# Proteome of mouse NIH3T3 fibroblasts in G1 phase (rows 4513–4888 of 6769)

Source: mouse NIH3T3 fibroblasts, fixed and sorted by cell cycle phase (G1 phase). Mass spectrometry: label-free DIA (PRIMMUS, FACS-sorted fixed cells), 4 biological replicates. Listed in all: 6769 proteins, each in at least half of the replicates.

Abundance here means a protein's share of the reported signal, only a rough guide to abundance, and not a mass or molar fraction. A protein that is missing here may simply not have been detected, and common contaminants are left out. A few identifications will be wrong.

| gene | protein id | share (ppm) | found in |
| --- | --- | --- | --- |
| Uxt | Q9WTZ0 | 16 | 4/4 |
| Arih2 | Q9Z1K6 | 16 | 4/4 |
| Vars2 | Q3U2A8 | 16 | 4/4 |
| Med4 | Q9CQA5 | 16 | 4/4 |
| Bloc1s5 | Q8R015 | 16 | 4/4 |
| Rps6kb2 | Q9Z1M4 | 16 | 4/4 |
| Scfd2 | Q8BTY8 | 16 | 4/4 |
| Prune2 | Q52KR3 | 16 | 4/4 |
| Mau2 | Q9D2X5 | 16 | 4/4 |
| Cblb | Q3TTA7 | 16 | 3/4 |
| Sacs | Q9JLC8 | 16 | 4/4 |
| Erg28 | Q9ERY9 | 16 | 4/4 |
| Pnpla6 | Q3TRM4 | 16 | 4/4 |
| Rybp | Q8CCI5 | 16 | 4/4 |
| Dph1 | Q5NCQ5 | 16 | 4/4 |
| Mrps12 | O35680 | 16 | 4/4 |
| Pard3 | Q99NH2 | 16 | 4/4 |
| Cers4 | Q9D6J1 | 16 | 4/4 |
| Pecr | Q99MZ7 | 16 | 4/4 |
| Als2 | Q920R0 | 16 | 4/4 |
| Asf1b | Q9DAP7 | 16 | 4/4 |
| Akirin2 | B1AXD8 | 16 | 4/4 |
| Rcbtb2 | Q99LJ7 | 16 | 4/4 |
| Aasdhppt | Q9CQF6 | 16 | 4/4 |
| Rictor | Q6QI06 | 16 | 4/4 |
| Igfbp7 | Q61581 | 16 | 4/4 |
| Lrrc20 | Q8CI70 | 16 | 4/4 |
| Gsk3a | Q2NL51 | 16 | 4/4 |
| Pard6b | Q9JK83 | 16 | 4/4 |
| Akr7a2 | Q8CG76 | 16 | 4/4 |
| Nde1 | Q9CZA6 | 16 | 4/4 |
| Selenoo | Q9DBC0 | 16 | 4/4 |
| Yeats4 | Q9CR11 | 16 | 4/4 |
| Tssc4 | Q9JHE7 | 16 | 4/4 |
| Trpc5 | Q9QX29 | 16 | 4/4 |
| Ints4 | Q8CIM8 | 16 | 4/4 |
| Calcoco1 | Q8CGU1 | 16 | 4/4 |
| Gpx4 | O70325 | 16 | 4/4 |
| Haus1 | Q8BHX1 | 16 | 4/4 |
| Mpdz | Q8VBX6 | 16 | 4/4 |
| Nusap1 | Q9ERH4 | 16 | 4/4 |
| Sipa1l1 | Q8C0T5 | 16 | 4/4 |
| Dync2h1 | Q45VK7 | 16 | 4/4 |
| Pklr | P53657 | 16 | 4/4 |
| Tmem65 | Q4VAE3 | 16 | 4/4 |
| Ogfod1 | Q3U0K8 | 16 | 4/4 |
| Gon4l | Q9DB00 | 16 | 4/4 |
| Sco2 | Q8VCL2 | 16 | 4/4 |
| Abi2 | P62484 | 16 | 4/4 |
| Tbl1x | Q9QXE7 | 16 | 4/4 |
| Trip4 | Q9QXN3 | 16 | 4/4 |
| Pold2 | O35654 | 16 | 4/4 |
| Ppp1r13l | Q5I1X5 | 16 | 4/4 |
| Lrba | Q9ESE1 | 16 | 4/4 |
| Atp11b | Q6DFW5 | 16 | 4/4 |
| Smug1 | Q6P5C5 | 16 | 4/4 |
| Prkag2 | Q91WG5 | 16 | 4/4 |
| Ralgapb | Q8BQZ4 | 16 | 4/4 |
| Fpgs | P48760 | 16 | 4/4 |
| F3 | P20352 | 16 | 4/4 |
| Fam168a | Q8BGZ2 | 16 | 4/4 |
| Smpd2 | O70572 | 16 | 4/4 |
| Itm2c | Q91VK4 | 16 | 4/4 |
| Katna1 | Q9WV86 | 16 | 4/4 |
| Trmt61a | Q80XC2 | 16 | 4/4 |
| Fyco1 | Q8VDC1 | 16 | 4/4 |
| Ccm2 | Q8K2Y9 | 16 | 4/4 |
| Fdft1 | P53798 | 16 | 4/4 |
| Scrn2 | Q8VCA8 | 16 | 3/4 |
| Rnaseh2c | Q9CQ18 | 16 | 4/4 |
| Cenpa | O35216 | 16 | 4/4 |
| Hdac6 | Q9Z2V5 | 16 | 4/4 |
| Pgpep1 | Q9ESW8 | 16 | 4/4 |
| Spc24 | Q9D083 | 16 | 4/4 |
| Mettl14 | Q3UIK4 | 16 | 4/4 |
| Tbcel | Q8C5W3 | 16 | 4/4 |
| Tubal3 | Q3UX10 | 16 | 4/4 |
| Ulk3 | Q3U3Q1 | 16 | 3/4 |
| Ccz1 | Q8C1Y8 | 16 | 4/4 |
| Derpc | P0CG14 | 16 | 4/4 |
| Yif1a | Q91XB7 | 16 | 4/4 |
| Tbc1d10b | Q8BHL3 | 16 | 4/4 |
| Mlh1 | Q9JK91 | 16 | 4/4 |
| Syde1 | Q9DBZ9 | 16 | 4/4 |
| Tefm | Q5SSK3 | 16 | 4/4 |
| Cox15 | Q8BJ03 | 16 | 4/4 |
| Vipas39 | Q8BGQ1 | 16 | 4/4 |
| Csnk1e | Q9JMK2 | 16 | 4/4 |
| Commd8 | Q9CZG3 | 16 | 4/4 |
| Fbxl12 | Q9EPX5 | 16 | 4/4 |
| Orc1 | Q9Z1N2 | 16 | 4/4 |
| Nrbf2 | Q8VCQ3 | 16 | 4/4 |
| Trappc13 | Q3TIR1 | 16 | 4/4 |
| Man1a1 | P45700 | 16 | 4/4 |
| Med29 | Q9DB91 | 16 | 4/4 |
| Tatdn1 | Q6P8M1 | 16 | 4/4 |
| Hspbap1 | Q8BK58 | 16 | 4/4 |
| Hax1 | O35387 | 16 | 4/4 |
| Stard3nl | Q9DCI3 | 16 | 4/4 |
| Glb1 | P23780 | 16 | 4/4 |
| Mrps18a | Q99N85 | 16 | 4/4 |
| Q9D7E4 | Q9D7E4 | 16 | 4/4 |
| Hdac3 | O88895 | 16 | 4/4 |
| Use1 | Q9CQ56 | 16 | 4/4 |
| Ncaph2 | Q8BSP2 | 16 | 4/4 |
| Usp48 | Q3V0C5 | 16 | 4/4 |
| Lix1l | Q8BQ89 | 16 | 4/4 |
| Fgfr1op2 | Q9CRA9 | 16 | 4/4 |
| Get1 | Q8K0D7 | 16 | 4/4 |
| Apobr | Q8VBT6 | 16 | 4/4 |
| Vmp1 | Q99KU0 | 15 | 4/4 |
| Slc12a9 | Q99MR3 | 15 | 4/4 |
| Skp2 | Q9Z0Z3 | 15 | 3/4 |
| Tbx15 | O70306 | 15 | 4/4 |
| Senp1 | P59110 | 15 | 4/4 |
| Fn3krp | Q8K274 | 15 | 4/4 |
| Acad11 | Q80XL6 | 15 | 4/4 |
| Pcf11 | G3X9Z4 | 15 | 4/4 |
| Zgpat | Q8VDM1 | 15 | 4/4 |
| Cactin | Q9CS00 | 15 | 4/4 |
| Arfip2 | Q8K221 | 15 | 4/4 |
| Spryd4 | Q91WK1 | 15 | 4/4 |
| Mcat | Q8R3F5 | 15 | 4/4 |
| Alg9 | Q8VDI9 | 15 | 4/4 |
| Ankrd13d | Q6PD24 | 15 | 4/4 |
| Smc6 | Q924W5 | 15 | 4/4 |
| Atpaf1 | Q811I0 | 15 | 4/4 |
| Hgsnat | Q3UDW8 | 15 | 4/4 |
| Acox3 | Q9EPL9 | 15 | 4/4 |
| Cox18 | Q8VC74 | 15 | 4/4 |
| Dicer1 | Q8R418 | 15 | 4/4 |
| Bccip | Q9CWI3 | 15 | 4/4 |
| Hdac4 | Q6NZM9 | 15 | 4/4 |
| Cacul1 | Q8R0X2 | 15 | 4/4 |
| Golph3l | Q8R088 | 15 | 4/4 |
| Trappc2 | Q9CQP2 | 15 | 4/4 |
| Sirt2 | Q8VDQ8 | 15 | 4/4 |
| Wwtr1 | Q9EPK5 | 15 | 4/4 |
| Fbxo3 | Q9DC63 | 15 | 4/4 |
| Cgas | Q8C6L5 | 15 | 4/4 |
| Pinx1 | Q9CZX5 | 15 | 4/4 |
| Scaf1 | Q5U4C3 | 15 | 4/4 |
| Isyna1 | Q9JHU9 | 15 | 4/4 |
| Slc25a30 | Q9CR58 | 15 | 4/4 |
| Rdh14 | Q9ERI6 | 15 | 4/4 |
| Osbpl1a | Q91XL9 | 15 | 4/4 |
| Taf11 | Q99JX1 | 15 | 4/4 |
| Fyttd1 | Q91Z49 | 15 | 4/4 |
| Tdrd7 | Q8K1H1 | 15 | 4/4 |
| Spty2d1 | Q68FG3 | 15 | 4/4 |
| Abhd12 | Q99LR1 | 15 | 4/4 |
| Trim33 | Q99PP7 | 15 | 4/4 |
| Trim59 | Q922Y2 | 15 | 4/4 |
| Tmem120a | Q8C1E7 | 15 | 4/4 |
| Stx18 | Q8VDS8 | 15 | 4/4 |
| Med14 | A2ABV5 | 15 | 4/4 |
| Nopchap1 | Q9CX66 | 15 | 4/4 |
| Lrrc75a | Q7TSF4 | 15 | 4/4 |
| Zfhx4 | Q9JJN2 | 15 | 4/4 |
| Rab28 | Q99KL7 | 15 | 4/4 |
| Cdk13 | Q69ZA1 | 15 | 4/4 |
| Atp13a3 | Q5XF89 | 15 | 4/4 |
| Kdsr | Q6GV12 | 15 | 4/4 |
| Ints9 | Q8K114 | 15 | 4/4 |
| Cdk12 | Q14AX6 | 15 | 4/4 |
| Dhx58 | Q99J87 | 15 | 3/4 |
| Qrsl1 | Q9CZN8 | 15 | 4/4 |
| Ndufb9 | Q9CQJ8 | 15 | 4/4 |
| Irak4 | Q8R4K2 | 15 | 4/4 |
| Bap1 | Q99PU7 | 15 | 4/4 |
| Inpp5b | Q8K337 | 15 | 4/4 |
| Cant1 | Q8VCF1 | 15 | 4/4 |
| Mkln1 | O89050 | 15 | 4/4 |
| C1galt1 | Q9JJ06 | 15 | 4/4 |
| Ift27 | Q9D0P8 | 15 | 4/4 |
| Tspan14 | Q8QZY6 | 15 | 3/4 |
| Cdc42ep5 | Q9Z0X0 | 15 | 3/4 |
| Tsc2 | Q61037 | 15 | 4/4 |
| Lias | Q99M04 | 15 | 4/4 |
| Trafd1 | Q3UDK1 | 15 | 4/4 |
| Olfml3 | Q8BK62 | 15 | 4/4 |
| Jagn1 | Q5XKN4 | 15 | 4/4 |
| Enpp4 | Q8BTJ4 | 15 | 4/4 |
| Tcaf1 | Q8BNE1 | 15 | 4/4 |
| Pdp2 | Q504M2 | 15 | 4/4 |
| Prmt7 | Q922X9 | 15 | 4/4 |
| Rad9a | Q9Z0F6 | 15 | 4/4 |
| Mob3a | Q8BSU7 | 15 | 3/4 |
| Avl9 | Q80U56 | 15 | 4/4 |
| Gigyf1 | Q99MR1 | 15 | 4/4 |
| Taf6l | Q8R2K4 | 15 | 4/4 |
| Slc25a40 | Q8BGP6 | 15 | 4/4 |
| Chd2 | E9PZM4 | 15 | 4/4 |
| Ncoa2 | Q61026 | 15 | 4/4 |
| Ror2 | Q9Z138 | 15 | 4/4 |
| Slc1a3 | P56564 | 15 | 4/4 |
| Znf148 | Q61624 | 15 | 4/4 |
| Ttc9c | Q810A3 | 15 | 4/4 |
| Adck1 | Q9D0L4 | 15 | 4/4 |
| Q8VCE4 | Q8VCE4 | 15 | 4/4 |
| Dcxr | Q91X52 | 15 | 4/4 |
| Adar | Q99MU3 | 15 | 4/4 |
| Rasa2 | P58069 | 15 | 4/4 |
| Bckdk | O55028 | 15 | 4/4 |
| Hddc2 | Q3SXD3 | 15 | 4/4 |
| Fbxw11 | Q5SRY7 | 15 | 4/4 |
| Mllt11 | P97783 | 15 | 4/4 |
| Exoc6b | A6H5Z3 | 15 | 4/4 |
| Sike1 | Q9CPR7 | 15 | 4/4 |
| Zyg11b | Q3UFS0 | 15 | 4/4 |
| Pank4 | Q80YV4 | 15 | 4/4 |
| LRWD1 | Q8BUI3 | 15 | 4/4 |
| Dctn5 | Q9QZB9 | 15 | 4/4 |
| Tfb1m | Q8JZM0 | 15 | 4/4 |
| Ccdc137 | Q8R0K4 | 15 | 4/4 |
| Ttc5 | Q99LG4 | 15 | 4/4 |
| Med6 | Q921D4 | 15 | 4/4 |
| Mef2d | Q63943 | 15 | 4/4 |
| Ptms | Q9D0J8 | 15 | 4/4 |
| Slc6a11 | P31650 | 15 | 4/4 |
| Ndufs7 | Q9DC70 | 15 | 4/4 |
| Mical2 | Q8BML1 | 15 | 4/4 |
| Xpnpep3 | B7ZMP1 | 15 | 4/4 |
| Med30 | Q9CQI9 | 15 | 4/4 |
| Pptc7 | Q6NVE9 | 15 | 4/4 |
| Ubxn6 | Q99PL6 | 15 | 4/4 |
| Ndel1 | Q9ERR1 | 15 | 4/4 |
| Clptm1l | Q8BXA5 | 15 | 4/4 |
| Parl | Q5XJY4 | 15 | 4/4 |
| Mga | A2AWL7 | 15 | 4/4 |
| Rgs19 | Q9CX84 | 15 | 4/4 |
| Hltf | Q6PCN7 | 15 | 4/4 |
| Svep1 | A2AVA0 | 15 | 4/4 |
| Cby1 | Q9D1C2 | 15 | 4/4 |
| Ercc2 | O08811 | 15 | 4/4 |
| Nufip1 | Q9QXX8 | 14 | 4/4 |
| Ibtk | Q6ZPR6 | 14 | 4/4 |
| Pole2 | O54956 | 14 | 4/4 |
| Crtc2 | Q3U182 | 14 | 4/4 |
| Otulin | Q3UCV8 | 14 | 3/4 |
| Gtpbp6 | Q3U6U5 | 14 | 4/4 |
| Nrde2 | Q80XC6 | 14 | 4/4 |
| Lpin2 | Q99PI5 | 14 | 4/4 |
| Tram1 | Q91V04 | 14 | 4/4 |
| Fhip1b | Q3U2I3 | 14 | 3/4 |
| Gemin6 | Q9CX53 | 14 | 4/4 |
| Znf318 | Q99PP2 | 14 | 4/4 |
| Ifit1 | Q64282 | 14 | 3/4 |
| Cdt1 | Q8R4E9 | 14 | 4/4 |
| Brd8 | Q8R3B7 | 14 | 4/4 |
| Plekha2 | Q9ERS5 | 14 | 4/4 |
| Qser1 | A0A338P6K9 | 14 | 4/4 |
| Glce | Q9EPS3 | 14 | 4/4 |
| Eif2d | Q61211 | 14 | 4/4 |
| Ptdss2 | Q9Z1X2 | 14 | 4/4 |
| Zc3hav1l | Q8BFR1 | 14 | 4/4 |
| Ap4m1 | Q9JKC7 | 14 | 4/4 |
| Riox2 | Q8CD15 | 14 | 4/4 |
| Tbp | P29037 | 14 | 4/4 |
| Fosl1 | P48755 | 14 | 4/4 |
| Stx6 | Q9JKK1 | 14 | 4/4 |
| Helz2 | E9QAM5 | 14 | 4/4 |
| Nemp1 | Q6ZQE4 | 14 | 2/4 |
| Tpmt | O55060 | 14 | 4/4 |
| Nsmce1 | Q9D720 | 14 | 4/4 |
| Laptm4a | Q60961 | 14 | 3/4 |
| Hsdl1 | Q8BTX9 | 14 | 4/4 |
| Tent4b | Q68ED3 | 14 | 4/4 |
| Kdm5c | P41230 | 14 | 4/4 |
| Tent2 | Q91YI6 | 14 | 4/4 |
| Anks1a | P59672 | 14 | 4/4 |
| Mrpl33 | Q9CQP0 | 14 | 4/4 |
| Nuf2 | Q99P69 | 14 | 3/4 |
| Trim11 | Q99PQ2 | 14 | 4/4 |
| Lrrc8a | Q80WG5 | 14 | 4/4 |
| Tpd52 | Q62393 | 14 | 4/4 |
| Kcmf1 | Q80UY2 | 14 | 4/4 |
| Aplp2 | Q06335 | 14 | 4/4 |
| Rnf126 | Q91YL2 | 14 | 4/4 |
| Ngly1 | Q9JI78 | 14 | 4/4 |
| Ntan1 | Q64311 | 14 | 4/4 |
| Gkap1 | Q9JMB0 | 14 | 4/4 |
| Brpf1 | B2RRD7 | 14 | 4/4 |
| Golga4 | Q91VW5 | 14 | 4/4 |
| Abcc4 | E9Q236 | 14 | 4/4 |
| Dnajc19 | Q9CQV7 | 14 | 3/4 |
| Dtl | Q3TLR7 | 14 | 4/4 |
| Leng8 | Q8CBY3 | 14 | 4/4 |
| Rai1 | Q61818 | 14 | 4/4 |
| Kctd9 | Q80UN1 | 14 | 4/4 |
| Reep5 | Q60870 | 14 | 4/4 |
| Mrpl54 | Q9CPW3 | 14 | 4/4 |
| Ift56 | Q8BS45 | 14 | 4/4 |
| Cnot6l | Q8VEG6 | 14 | 4/4 |
| Asb6 | Q91ZU1 | 14 | 4/4 |
| Stim2 | P83093 | 14 | 4/4 |
| Wwc2 | Q6NXJ0 | 14 | 4/4 |
| Plcd3 | Q8K2J0 | 14 | 4/4 |
| Tmbim6 | Q9D2C7 | 14 | 4/4 |
| Zap70 | P43404 | 14 | 3/4 |
| Ttf2 | Q5NC05 | 14 | 4/4 |
| Bcl7b | Q921K9 | 14 | 3/4 |
| Wdr7 | Q920I9 | 14 | 4/4 |
| Atr | Q9JKK8 | 14 | 4/4 |
| Nudt3 | Q9JI46 | 14 | 4/4 |
| Ubtd2 | Q6PGH0 | 14 | 4/4 |
| Dcaf5 | Q80T85 | 14 | 4/4 |
| Arhgef17 | Q80U35 | 14 | 4/4 |
| Snip1 | Q8BIZ6 | 14 | 4/4 |
| Med8 | Q9D7W5 | 14 | 4/4 |
| Rex1bd | Q9CYZ6 | 14 | 4/4 |
| Syne1 | Q6ZWR6 | 14 | 4/4 |
| Exog | Q8C163 | 14 | 4/4 |
| Trps1 | Q925H1 | 14 | 4/4 |
| Fem1aa | Q9Z2G1 | 14 | 4/4 |
| Uqcc2 | Q9CQY6 | 14 | 4/4 |
| Mospd2 | Q9CWP6 | 14 | 4/4 |
| Nsun4 | Q9CZ57 | 14 | 3/4 |
| Man1b1 | A2AJ15 | 14 | 4/4 |
| Kif3a | P28741 | 14 | 4/4 |
| Samd4b | Q80XS6 | 14 | 4/4 |
| Gnpnat1 | Q9JK38 | 14 | 4/4 |
| Vps33b | P59016 | 14 | 4/4 |
| Pex6 | Q99LC9 | 14 | 4/4 |
| Sin3b | Q62141 | 14 | 4/4 |
| B4galt1 | P15535 | 14 | 4/4 |
| Foxp1 | P58462 | 14 | 3/4 |
| Limd1 | Q9QXD8 | 14 | 4/4 |
| Plekhg3 | Q4VAC9 | 14 | 4/4 |
| Sphk2 | Q9JIA7 | 14 | 2/4 |
| Tubgcp6 | G5E8P0 | 14 | 4/4 |
| Rhob | P62746 | 14 | 4/4 |
| Phf10 | Q9D8M7 | 14 | 4/4 |
| Daam1 | Q8BPM0 | 14 | 4/4 |
| Dlgap4 | B1AZP2 | 14 | 4/4 |
| Ate1 | Q9Z2A5 | 14 | 4/4 |
| Rrn3 | B2RS91 | 14 | 4/4 |
| D17h6s53e | Q9Z1R4 | 14 | 4/4 |
| Kdm5a | Q3UXZ9 | 14 | 4/4 |
| Fcsk | Q7TMC8 | 14 | 4/4 |
| Rbm45 | Q8BHN5 | 14 | 4/4 |
| Card19 | Q9D1I2 | 14 | 4/4 |
| Gatb | Q99JT1 | 14 | 4/4 |
| Rsrc1 | Q9DBU6 | 14 | 4/4 |
| Egln1 | Q91YE3 | 14 | 4/4 |
| Aptx | Q7TQC5 | 14 | 3/4 |
| Shcbp1 | Q9Z179 | 14 | 4/4 |
| Cep41 | Q99NF3 | 14 | 4/4 |
| Klf5 | Q9Z0Z7 | 14 | 4/4 |
| Becn1 | O88597 | 14 | 4/4 |
| Med10 | Q9CXU0 | 14 | 4/4 |
| Jmjd1c | Q69ZK6 | 14 | 4/4 |
| Erbb2 | P70424 | 14 | 4/4 |
| Nfatc1 | O88942 | 14 | 4/4 |
| Ddx11 | Q6AXC6 | 14 | 4/4 |
| Topbp1 | Q6ZQF0 | 14 | 4/4 |
| Hspa12b | Q9CZJ2 | 14 | 4/4 |
| Klf16 | P58334 | 14 | 4/4 |
| Pak4 | Q8BTW9 | 14 | 4/4 |
| Fam193b | Q3U2K0 | 14 | 4/4 |
| Polr3c | Q9D483 | 14 | 4/4 |
| Yeats2 | Q3TUF7 | 14 | 4/4 |
| Rhobtb3 | Q9CTN4 | 14 | 4/4 |
| Mcam | Q8R2Y2 | 14 | 3/4 |
| Hemk2 | Q6SKR2 | 14 | 4/4 |
| Bod1 | Q5SQY2 | 14 | 4/4 |
| Katnb1 | Q8BG40 | 14 | 4/4 |
| Dhrs7 | Q9CXR1 | 14 | 4/4 |
| Ext2 | P70428 | 14 | 4/4 |
| Smpd1 | Q04519 | 14 | 4/4 |
| Nr2c2 | P49117 | 14 | 4/4 |
| Celsr3 | Q91ZI0 | 14 | 4/4 |
| Cbll1 | Q9JIY2 | 14 | 4/4 |
| Otud7b | B2RUR8 | 14 | 4/4 |
| Abhd11 | Q8K4F5 | 14 | 4/4 |
| Procr | Q64695 | 14 | 4/4 |